== CFL2 – ADF-H domain-containing protein in Felis catus [A0ABI7X040] ==

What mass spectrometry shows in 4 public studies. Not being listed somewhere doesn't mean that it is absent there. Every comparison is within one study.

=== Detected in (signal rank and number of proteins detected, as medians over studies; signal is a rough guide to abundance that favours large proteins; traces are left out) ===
* oocytes  no. 97 of 3200 (1 study)
* skeletal muscle  no. 180 of 2100 (1 study)
* brain  no. 340 of 1300 (1 study)
* renal medulla  no. 1500 of 2400 (1 study)
* renal cortex  no. 1600 of 2600 (1 study)